**Cupriavidus metallidurans aceA (Isocitrase) [Q1LE27]**

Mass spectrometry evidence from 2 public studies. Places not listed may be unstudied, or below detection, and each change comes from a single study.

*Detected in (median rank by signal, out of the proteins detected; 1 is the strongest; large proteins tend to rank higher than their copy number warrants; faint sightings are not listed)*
* cultured cells: #460 of 1900 (2 studies, 170 to 760)

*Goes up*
* copper (5 days) vs untreated — Cupriavidus metallidurans CH34 cells in mineral water — 4.8-fold (n=3)
* copper ions (2 days) vs untreated — Cupriavidus metallidurans CH34 cells in mineral water — 74-fold (n=3)
* copper ions (3 days) vs untreated — Cupriavidus metallidurans CH34 cells in mineral water — 44-fold (n=3)
* copper ions (4 days) vs untreated — Cupriavidus metallidurans CH34 cells in mineral water — quantified only in Cu 4 d (n=3)